**Heat shock 70 kDa protein 6 chloroplastic (LOC100286168), Zea mays [A0A804RDP0]**

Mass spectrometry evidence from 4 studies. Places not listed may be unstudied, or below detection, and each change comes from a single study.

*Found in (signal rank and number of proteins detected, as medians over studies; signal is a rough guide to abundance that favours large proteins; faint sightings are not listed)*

root (Zea mays with Herbaspirillum seropedicae); no. 440 of 1000 (1 study)
root; no. 550 of 1000 (3 studies, 450 to 1000)
leaf; no. 770 of 1200 (1 study)